# Protein content of unsorted human peripheral blood mononuclear cells (1 to 229 of 2292)

Peripheral blood mononuclear cells (PBMCs) were isolated from human blood by density centrifugation and rested briefly in culture medium. They were analysed without sorting as a bulk reference for sorted lymphocyte and monocyte populations. PBMCs are mostly T cells, with smaller shares of B cells, NK cells and monocytes.

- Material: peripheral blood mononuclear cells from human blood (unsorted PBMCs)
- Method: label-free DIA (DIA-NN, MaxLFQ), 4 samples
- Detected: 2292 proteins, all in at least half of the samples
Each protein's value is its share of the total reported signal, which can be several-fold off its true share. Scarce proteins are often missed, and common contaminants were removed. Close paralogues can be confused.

| gene | protein name | share (ppm) | detected in |
| --- | --- | --- | --- |
| ACTB/ACTG1 | Actin, cytoplasmic 1 | 140000 | 4/4 |
| H1-4 | Histone H1.4 | 38000 | 4/4 |
| H2AC20/H2AC18 | Histone H2A type 2-C | 30000 | 4/4 |
| H4C1 | Histone H4 | 30000 | 4/4 |
| H2BC12/H2BC4 | Histone H2B type 1-K | 27000 | 4/4 |
| H3-7 | Histone H3-7 | 24000 | 4/4 |
| PFN1 | Profilin-1 | 23000 | 4/4 |
| GAPDH | Glyceraldehyde-3-phosphate dehydrogenase | 19000 | 4/4 |
| VIM | Vimentin | 16000 | 4/4 |
| CORO1A | Coronin-1A | 14000 | 4/4 |
| H3C1/H3-3A/H3C15 | Histone H3.1 | 14000 | 4/4 |
| TUBA4A | Tubulin alpha-4A chain | 9500 | 4/4 |
| UBB/UBC/RPS27A/… | Polyubiquitin-B | 9200 | 4/4 |
| HNRNPA2B1 | Heterogeneous nuclear ribonucleoproteins A2/B1 | 8300 | 4/4 |
| EEF1A1/EEF1A1P5 | Elongation factor 1-alpha 1 | 8100 | 4/4 |
| H1-5 | Histone H1.5 | 7900 | 4/4 |
| LCP1 | Plastin-2 | 7900 | 4/4 |
| ALDOA | Fructose-bisphosphate aldolase A | 6500 | 4/4 |
| LYZ | Lysozyme C | 5500 | 4/4 |
| ENO1 | Alpha-enolase | 5200 | 4/4 |
| LDHB | L-lactate dehydrogenase B chain | 4900 | 4/4 |
| HSP90AA1 | Heat shock protein HSP 90-alpha | 4900 | 4/4 |
| YWHAZ | 14-3-3 protein zeta/delta | 4700 | 4/4 |
| TMPO | Lamina-associated polypeptide 2, isoform alpha | 4700 | 4/4 |
| ARHGDIB | Rho GDP-dissociation inhibitor 2 | 4400 | 4/4 |
| PKM | Pyruvate kinase PKM | 4200 | 4/4 |
| CFL1 | Cofilin-1 | 3900 | 4/4 |
| TUBB | Tubulin beta chain | 3800 | 4/4 |
| HSPA8 | Heat shock cognate 71 kDa protein | 3700 | 4/4 |
| S100A9 | Protein S100-A9 | 3700 | 4/4 |
| TKT | Transketolase | 3600 | 4/4 |
| MYL12B/MYL12A | Myosin regulatory light chain 12B | 3500 | 4/4 |
| ANXA6 | Annexin A6 | 3400 | 4/4 |
| TPI1 | Triosephosphate isomerase | 3300 | 4/4 |
| ANXA1 | Annexin A1 | 3300 | 4/4 |
| MYL6 | Myosin light polypeptide 6 | 3200 | 4/4 |
| S100A8 | Protein S100-A8 | 3200 | 4/4 |
| FLNA | Filamin-A | 3200 | 4/4 |
| YWHAB | 14-3-3 protein beta/alpha | 3100 | 4/4 |
| HNRNPK | Heterogeneous nuclear ribonucleoprotein K | 3000 | 4/4 |
| MSN | Moesin | 2800 | 4/4 |
| H2BC17/H2BC3 | Histone H2B type 1-O | 2800 | 4/4 |
| PDIA3 | Protein disulfide-isomerase A3 | 2800 | 4/4 |
| SUB1 | Activated RNA polymerase II transcriptional coactivator p15 | 2700 | 4/4 |
| PPIA | Peptidyl-prolyl cis-trans isomerase A | 2700 | 4/4 |
| HMGB1 | High mobility group protein B1 | 2700 | 4/4 |
| SAMHD1 | Deoxynucleoside triphosphate triphosphohydrolase SAMHD1 | 2700 | 4/4 |
| HNRNPU | Heterogeneous nuclear ribonucleoprotein U | 2700 | 4/4 |
| HNRNPC | Heterogeneous nuclear ribonucleoproteins C1/C2 | 2600 | 4/4 |
| PEBP1 | Phosphatidylethanolamine-binding protein 1 | 2600 | 4/4 |
| LMNB1 | Lamin-B1 | 2600 | 4/4 |
| CAPZA1 | F-actin-capping protein subunit alpha-1 | 2600 | 4/4 |
| AHNAK | Neuroblast differentiation-associated protein AHNAK | 2500 | 4/4 |
| GSN | Gelsolin | 2500 | 4/4 |
| HMGB2 | High mobility group protein B2 | 2400 | 4/4 |
| MYH9 | Myosin-9 | 2300 | 4/4 |
| LDHA | L-lactate dehydrogenase A chain | 2300 | 4/4 |
| CLINT1 | Clathrin interactor 1 | 2200 | 4/4 |
| HNRNPD | Heterogeneous nuclear ribonucleoprotein D0 | 2200 | 4/4 |
| ANXA2 | Annexin A2 | 2200 | 4/4 |
| ELANE | Neutrophil elastase | 2200 | 4/4 |
| HSP90B1 | Endoplasmin | 2100 | 4/4 |
| NPM1 | Nucleophosmin | 2000 | 4/4 |
| OPTN | Optineurin | 1900 | 4/4 |
| MPO | Myeloperoxidase | 1900 | 4/4 |
| RAC2 | Ras-related C3 botulinum toxin substrate 2 | 1900 | 4/4 |
| ATP5F1B | ATP synthase F(1) complex subunit beta, mitochondrial | 1900 | 4/4 |
| HNRNPA1 | Heterogeneous nuclear ribonucleoprotein A1 | 1900 | 4/4 |
| TALDO1 | Transaldolase | 1900 | 4/4 |
| EEF2 | Elongation factor 2 | 1800 | 4/4 |
| SLC25A3 | Solute carrier family 25 member 3 | 1800 | 4/4 |
| COTL1 | Coactosin-like protein | 1800 | 4/4 |
| TUBA1A | Tubulin alpha-1A chain | 1800 | 4/4 |
| GNB1/GNB2 | Guanine nucleotide-binding protein G(I)/G(S)/G(T) subunit beta-1 | 1800 | 4/4 |
| HSPA5 | Endoplasmic reticulum chaperone BiP | 1700 | 4/4 |
| SOD1 | Superoxide dismutase [Cu-Zn] | 1700 | 4/4 |
| PGK1 | Phosphoglycerate kinase 1 | 1700 | 4/4 |
| MDH2 | Malate dehydrogenase, mitochondrial | 1700 | 4/4 |
| FUS | RNA-binding protein FUS | 1700 | 4/4 |
| PGD | 6-phosphogluconate dehydrogenase, decarboxylating | 1700 | 4/4 |
| GNAI2 | Guanine nucleotide-binding protein G(i) subunit alpha-2 | 1700 | 4/4 |
| TUBB4B | Tubulin beta-4B chain | 1700 | 4/4 |
| CES1 | Liver carboxylesterase 1 | 1700 | 4/4 |
| PRDX2 | Peroxiredoxin-2 | 1700 | 4/4 |
| CAP1 | Adenylyl cyclase-associated protein 1 | 1600 | 4/4 |
| ACTR3 | Actin-related protein 3 | 1600 | 4/4 |
| LSP1 | Lymphocyte-specific protein 1 | 1600 | 4/4 |
| PGAM1 | Phosphoglycerate mutase 1 | 1600 | 4/4 |
| PCBP1 | Poly(rC)-binding protein 1 | 1600 | 4/4 |
| RAP1B | Ras-related protein Rap-1b | 1500 | 4/4 |
| MDH1 | Malate dehydrogenase, cytoplasmic | 1500 | 4/4 |
| SERPINB1 | Leukocyte elastase inhibitor | 1500 | 4/4 |
| LASP1 | LIM and SH3 domain protein 1 | 1500 | 4/4 |
| MNDA | Myeloid cell nuclear differentiation antigen | 1500 | 4/4 |
| ARHGDIA | Rho GDP-dissociation inhibitor 1 | 1500 | 4/4 |
| SFPQ | Splicing factor, proline- and glutamine-rich | 1500 | 4/4 |
| SLC25A5 | ADP/ATP translocase 2 | 1500 | 4/4 |
| TLN1 | Talin-1 | 1400 | 4/4 |
| APEX1 | DNA repair nuclease/redox regulator APEX1 | 1400 | 4/4 |
| SFN | 14-3-3 protein sigma | 1400 | 3/4 |
| EZR | Ezrin | 1400 | 4/4 |
| GDI2 | Rab GDP dissociation inhibitor beta | 1400 | 4/4 |
| ARPC1B | Actin-related protein 2/3 complex subunit 1B | 1400 | 4/4 |
| LGALS1 | Galectin-1 | 1300 | 4/4 |
| HNRNPA3 | Heterogeneous nuclear ribonucleoprotein A3 | 1300 | 4/4 |
| RPL8 | Large ribosomal subunit protein uL2 | 1300 | 4/4 |
| HSP90AB1 | Heat shock protein HSP 90-beta | 1300 | 4/4 |
| CAT | Catalase | 1300 | 4/4 |
| GSTO1 | Glutathione S-transferase omega-1 | 1300 | 4/4 |
| NCL | Nucleolin | 1200 | 4/4 |
| ACTR2 | Actin-related protein 2 | 1200 | 4/4 |
| CTSG | Cathepsin G | 1200 | 4/4 |
| PRDX1 | Peroxiredoxin-1 | 1200 | 4/4 |
| RPL7 | Large ribosomal subunit protein uL30 | 1200 | 4/4 |
| TXN | Thioredoxin | 1200 | 4/4 |
| HNRNPM | Heterogeneous nuclear ribonucleoprotein M | 1200 | 4/4 |
| CLIC1 | Chloride intracellular channel protein 1 | 1200 | 4/4 |
| WDR1 | WD repeat-containing protein 1 | 1200 | 4/4 |
| CAPG | Macrophage-capping protein | 1200 | 4/4 |
| ACLY | ATP-citrate synthase | 1100 | 4/4 |
| CALR | Calreticulin | 1100 | 4/4 |
| RPS14 | Small ribosomal subunit protein uS11 | 1100 | 4/4 |
| ANXA5 | Annexin A5 | 1100 | 4/4 |
| C4A/C4B | Complement C4-A | 1100 | 4/4 |
| CS | Citrate synthase, mitochondrial | 1100 | 4/4 |
| RPL22 | Large ribosomal subunit protein eL22 | 1100 | 4/4 |
| YWHAE | 14-3-3 protein epsilon | 1100 | 4/4 |
| ARPC2 | Actin-related protein 2/3 complex subunit 2 | 1100 | 4/4 |
| EIF4A1 | Eukaryotic initiation factor 4A-I | 1000 | 4/4 |
| RPSA | Small ribosomal subunit protein uS2 | 1000 | 4/4 |
| RPS6 | Small ribosomal subunit protein eS6 | 1000 | 4/4 |
| RPS3 | Small ribosomal subunit protein uS3 | 1000 | 4/4 |
| HLA-B | HLA class I histocompatibility antigen, B alpha chain | 1000 | 4/4 |
| CAPZB | F-actin-capping protein subunit beta | 990 | 4/4 |
| KPNB1 | Importin subunit beta-1 | 990 | 4/4 |
| GPI | Glucose-6-phosphate isomerase | 990 | 4/4 |
| DSP | Desmoplakin | 970 | 4/4 |
| RPL31 | Large ribosomal subunit protein eL31 | 970 | 4/4 |
| G6PD | Glucose-6-phosphate 1-dehydrogenase | 970 | 4/4 |
| ITGB2 | Integrin beta-2 | 970 | 4/4 |
| GLUD1 | Glutamate dehydrogenase 1, mitochondrial | 960 | 4/4 |
| GSTP1 | Glutathione S-transferase P | 960 | 4/4 |
| RPL19 | Large ribosomal subunit protein eL19 | 950 | 4/4 |
| PLEC | Plectin | 930 | 4/4 |
| S100A6 | Protein S100-A6 | 930 | 3/4 |
| HSPA1A/HSPA1B | Heat shock 70 kDa protein 1A | 920 | 4/4 |
| HCLS1 | Hematopoietic lineage cell-specific protein | 920 | 4/4 |
| FKBP1A | Peptidyl-prolyl cis-trans isomerase FKBP1A | 910 | 4/4 |
| P4HB | Protein disulfide-isomerase | 910 | 4/4 |
| TRIM28 | Transcription intermediary factor 1-beta | 900 | 4/4 |
| SRSF6 | Serine/arginine-rich splicing factor 6 | 900 | 4/4 |
| PSMA6 | Proteasome subunit alpha type-6 | 890 | 4/4 |
| HNRNPL | Heterogeneous nuclear ribonucleoprotein L | 880 | 4/4 |
| ACTN4 | Alpha-actinin-4 | 870 | 4/4 |
| RAB33B | Ras-related protein Rab-33B | 870 | 4/4 |
| ARPC4 | Actin-related protein 2/3 complex subunit 4 | 870 | 4/4 |
| ATP5F1A | ATP synthase F(1) complex subunit alpha, mitochondrial | 870 | 4/4 |
| RACK1 | Small ribosomal subunit protein RACK1 | 850 | 4/4 |
| THBS1 | Thrombospondin-1 | 830 | 4/4 |
| RAB1B | Ras-related protein Rab-1B | 830 | 4/4 |
| TPM3 | Tropomyosin alpha-3 chain | 830 | 4/4 |
| HSPD1 | 60 kDa heat shock protein, mitochondrial | 830 | 4/4 |
| EEF1G | Elongation factor 1-gamma | 820 | 4/4 |
| XRCC6 | X-ray repair cross-complementing protein 6 | 800 | 4/4 |
| YWHAQ | 14-3-3 protein theta | 800 | 4/4 |
| SUMO2 | Small ubiquitin-related modifier 2 | 800 | 4/4 |
| PCBP2 | Poly(rC)-binding protein 2 | 800 | 4/4 |
| BLVRB | Flavin reductase (NADPH) | 790 | 4/4 |
| CYBA | Cytochrome b-245 light chain | 790 | 4/4 |
| ANP32A | Acidic leucine-rich nuclear phosphoprotein 32 family member A | 790 | 4/4 |
| CLTC | Clathrin heavy chain 1 | 790 | 4/4 |
| FCN1 | Ficolin-1 | 790 | 4/4 |
| SH3BGRL3 | SH3 domain-binding glutamic acid-rich-like protein 3 | 780 | 4/4 |
| HNRNPH1 | Heterogeneous nuclear ribonucleoprotein H | 780 | 4/4 |
| NUP205 | Nuclear pore complex protein Nup205 | 780 | 4/4 |
| RPL29 | Large ribosomal subunit protein eL29 | 760 | 4/4 |
| RPL13 | Large ribosomal subunit protein eL13 | 760 | 4/4 |
| SRSF2 | Serine/arginine-rich splicing factor 2 | 740 | 4/4 |
| VCL | Vinculin | 740 | 4/4 |
| EIF5A | Eukaryotic translation initiation factor 5A-1 | 730 | 4/4 |
| TYMP | Thymidine phosphorylase | 730 | 4/4 |
| EWSR1 | RNA-binding protein EWS | 730 | 4/4 |
| LMNB2 | Lamin-B2 | 730 | 4/4 |
| YWHAG | 14-3-3 protein gamma | 730 | 4/4 |
| RAN | GTP-binding nuclear protein Ran | 730 | 4/4 |
| PSMB1 | Proteasome subunit beta type-1 | 720 | 4/4 |
| RPS7 | Small ribosomal subunit protein eS7 | 720 | 4/4 |
| RHOG | Rho-related GTP-binding protein RhoG | 720 | 4/4 |
| TAGLN2 | Transgelin-2 | 720 | 4/4 |
| SERPING1 | Plasma protease C1 inhibitor | 690 | 4/4 |
| RPS8 | Small ribosomal subunit protein eS8 | 690 | 4/4 |
| SRSF3 | Serine/arginine-rich splicing factor 3 | 670 | 4/4 |
| FERMT3 | Fermitin family homolog 3 | 670 | 4/4 |
| RPL5 | Large ribosomal subunit protein uL18 | 660 | 4/4 |
| LAMP1 | Lysosome-associated membrane glycoprotein 1 | 660 | 4/4 |
| DDX17 | Probable ATP-dependent RNA helicase DDX17 | 660 | 4/4 |
| SEPTIN7 | Septin-7 | 660 | 4/4 |
| RPS3A | Small ribosomal subunit protein eS1 | 650 | 4/4 |
| IFI16 | Gamma-interferon-inducible protein 16 | 650 | 4/4 |
| SERPINB9 | Serpin B9 | 640 | 4/4 |
| RPS4X | Small ribosomal subunit protein eS4, X isoform | 640 | 4/4 |
| CA1 | Carbonic anhydrase 1 | 640 | 4/4 |
| YBX1 | Y-box-binding protein 1 | 640 | 4/4 |
| CTSS | Cathepsin S | 630 | 4/4 |
| PRDX5 | Peroxiredoxin-5, mitochondrial | 630 | 4/4 |
| RPL28 | Large ribosomal subunit protein eL28 | 630 | 4/4 |
| JUP | Junction plakoglobin | 630 | 4/4 |
| PSMB4 | Proteasome subunit beta type-4 | 630 | 4/4 |
| PSMA1 | Proteasome subunit alpha type-1 | 630 | 4/4 |
| H2AC21 | Histone H2A type 2-B | 630 | 4/4 |
| RAB11B | Ras-related protein Rab-11B | 620 | 4/4 |
| HNRNPDL | Heterogeneous nuclear ribonucleoprotein D-like | 620 | 4/4 |
| CAPN1 | Calpain-1 catalytic subunit | 620 | 4/4 |
| TUFM | Elongation factor Tu, mitochondrial | 620 | 4/4 |
| DBNL | Drebrin-like protein | 620 | 4/4 |
| HDGF | Hepatoma-derived growth factor | 620 | 4/4 |
| HEXA | Beta-hexosaminidase subunit alpha | 620 | 4/4 |
| EHD4 | EH domain-containing protein 4 | 610 | 4/4 |
| SND1 | Staphylococcal nuclease domain-containing protein 1 | 610 | 4/4 |
| PSME1 | Proteasome activator complex subunit 1 | 610 | 4/4 |
| VASP | Vasodilator-stimulated phosphoprotein | 610 | 4/4 |
| SET | Protein SET | 610 | 4/4 |
| PRDX3 | Thioredoxin-dependent peroxide reductase, mitochondrial | 600 | 4/4 |
| PRF1 | Perforin-1 | 600 | 4/4 |
| TRAP1 | Heat shock protein 75 kDa, mitochondrial | 600 | 4/4 |
| PTPRC | Receptor-type tyrosine-protein phosphatase C | 600 | 4/4 |
| RPL7A | Large ribosomal subunit protein eL8 | 600 | 4/4 |
| PTMA | Prothymosin alpha | 600 | 4/4 |
| RPL18 | Large ribosomal subunit protein eL18 | 600 | 4/4 |

The most abundant proteins are histones, actin and other cytoskeletal proteins, and glycolytic enzymes, as expected for small cells with little cytoplasm. Monocyte proteins such as lysozyme C and S100-A8/A9 are prominent, and lymphocyte proteins such as coronin-1A, plastin-2 and SAMHD1 rank high.